**Saccharomyces cerevisiae HAP2 – Transcriptional activator HAP2**

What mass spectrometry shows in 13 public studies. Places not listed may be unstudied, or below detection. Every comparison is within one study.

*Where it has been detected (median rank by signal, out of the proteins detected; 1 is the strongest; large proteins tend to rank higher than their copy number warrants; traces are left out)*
• colonies | no. 1400 of 2500 (1 study)
• cultured cells | no. 2300 of 4100 (7 studies, 110 to 2800)

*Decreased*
• tunicamycin (4 h) vs untreated, in wild-type Saccharomyces cerevisiae cells grown in SCD medium: 1.6× (n=4)
• tunicamycin (4 h) vs untreated, in rpn4 deletion cells, in wild-type Saccharomyces cerevisiae cells grown in SCD medium: 2× (n=4)

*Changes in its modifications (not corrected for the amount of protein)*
• S33 phosphorylation (P06774): starvation vs exponential growth, in Saccharomyces cerevisiae BY4741 cells: 2.5× lower (n=2)
• S52 phosphorylation (P06774): nitrogen starvation vs exponential growth, wild type, in Saccharomyces cerevisiae wild-type cells grown in synthetic dextrose complete medium: 1.7× higher (n=6)
• S75 phosphorylation (P06774): nitrogen starvation vs exponential growth, wild type, in Saccharomyces cerevisiae wild-type cells grown in synthetic dextrose complete medium: 1.5× lower (n=6)
• T265 phosphorylation (P06774): rim15 deletion vs wild type, both treated with rapamycin for 1 h, in Saccharomyces cerevisiae cells grown in synthetic dextrose complete medium: 3× higher (n=3)
• T265 phosphorylation (P06774): rapamycin for 1 h vs untreated, in npr1 deletion cells, in Saccharomyces cerevisiae cells grown in synthetic dextrose complete medium: 1.7× higher (n=3)
• T265 phosphorylation (P06774): 8 days of starvation vs exponential growth, both untreated, in Saccharomyces cerevisiae cells grown in SD medium: 13× higher (n=3)
• T265 phosphorylation (P06774): nitrogen starvation vs exponential growth, wild type, in Saccharomyces cerevisiae wild-type cells grown in synthetic dextrose complete medium: 2.8× higher (n=6)
• T265 phosphorylation (P06774): starvation vs exponential growth, in Saccharomyces cerevisiae BY4741 cells: 18× higher (n=2)